## IGFL3 Insulin growth factor-like family member 3 in Homo sapiens

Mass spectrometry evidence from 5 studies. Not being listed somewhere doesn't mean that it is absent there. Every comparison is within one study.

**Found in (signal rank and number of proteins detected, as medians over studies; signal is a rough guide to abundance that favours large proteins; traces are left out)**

craniopharyngioma	#3300 of 5300 (1 study)
skin organoid epidermis	#4200 of 7100 (1 study)
organotypic epidermis	#4500 of 6700 (1 study)

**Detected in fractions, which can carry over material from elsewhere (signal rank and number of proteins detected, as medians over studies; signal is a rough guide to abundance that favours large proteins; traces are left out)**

keratinocytes, culture medium	#300 of 1600 (1 study)

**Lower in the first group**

UVA irradiation (7 days) vs unirradiated [primary normal human epidermal keratinocytes (NHEK) expanded in culture]: quantified only in control 7 d (n=3)